VIT_12s0055g01110 – Chlorophyll a-b binding protein, chloroplastic, Vitis vinifera [A5ASW8]

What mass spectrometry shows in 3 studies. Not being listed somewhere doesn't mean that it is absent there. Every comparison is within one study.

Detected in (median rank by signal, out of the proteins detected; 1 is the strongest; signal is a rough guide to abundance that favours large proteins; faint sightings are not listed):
* young leaf (Vitis vinifera with Grapevine red blotch virus)	no. 27 of 2400 (1 study)
* young leaf	no. 30 of 2400 (1 study)
* leaf	no. 65 of 2900 (1 study)
* leaf (Vitis vinifera with Grapevine red blotch virus)	no. 67 of 3000 (1 study)
* berry mesocarp	no. 48 of 1400 (1 study)
* leaf petiole	no. 270 of 3900 (1 study)
* leaf petiole (Vitis vinifera with Grapevine red blotch virus)	no. 380 of 4000 (1 study)
* berry skin (Vitis vinifera with Vitis berlandieri with Vitis riparia)	no. 310 of 1000 (1 study)
* berry skin (Vitis vinifera with Vitis labrusca)	no. 340 of 820 (1 study)
* berry skin	no. 560 of 1000 (1 study)

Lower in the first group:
* post-veraison vs pre-veraison, in berry mesocarp of Niagara Rosada grapevine: 4.3x (n=3)
* post-veraison vs veraison, in berry mesocarp of Niagara Rosada grapevine: 3.4x (n=3)